**TG 18:0_18:1_20:0**

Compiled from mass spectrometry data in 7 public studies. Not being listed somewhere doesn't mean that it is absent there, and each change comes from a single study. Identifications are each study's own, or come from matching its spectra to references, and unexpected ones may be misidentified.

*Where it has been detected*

* blood plasma (Homo sapiens) | 1 study
* bone (Homo sapiens) | 1 study
* A375 cells (Homo sapiens) | 1 study
* blood serum (Homo sapiens) | 1 study
* blood plasma (Mus musculus) | 1 study
* bone marrow-derived macrophages (Mus musculus) | 1 study
* blood plasma (Rattus norvegicus) | 1 study

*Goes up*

* high-fat diet for 10 weeks vs chow diet, both in adult mice, in blood plasma of male C57BL/6 mice: 2.1-fold (n=10)
* high-fat diet vs low-fat control diet, before meal, in blood plasma of rats fed a high-fat diet vs blood plasma of rats fed a low-fat control diet: 1.8-fold (n=10)
* high-fat diet vs low-fat control diet, after meal, in blood plasma of rats fed a high-fat diet vs blood plasma of rats fed a low-fat control diet: 1.8-fold (n=10)
* LPS plus IFNγ vs untreated, in bone marrow-derived macrophages from mice: 7.3-fold (n=4)